Tc00.1047053506583.30, Ubiquitin-like protein, putative, Trypanosoma cruzi

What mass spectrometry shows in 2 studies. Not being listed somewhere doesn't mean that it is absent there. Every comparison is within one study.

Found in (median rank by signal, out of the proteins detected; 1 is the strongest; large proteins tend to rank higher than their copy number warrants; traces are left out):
trypomastigotes [rank 220 of 3400 (1 study)]
amastigotes [rank 320 of 4700 (1 study)]
epimastigotes [rank 600 of 7500 (1 study)]
cultured cells [rank 640 of 1900 (1 study)]